## Glycine max cysteine desulfurase (LOC100785725) [I1J9H6]

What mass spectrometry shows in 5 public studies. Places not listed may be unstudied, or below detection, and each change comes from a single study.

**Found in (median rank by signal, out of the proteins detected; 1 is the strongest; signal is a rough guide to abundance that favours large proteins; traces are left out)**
- leaf [rank 1900 of 7200 (1 study)]
- root [rank 2100 of 5500 (1 study)]
- seed [rank 2000 of 3500 (1 study)]
- radicle [rank 2000 of 3100 (1 study)]
- alternative protein food [rank 2500 of 4300 (1 study)]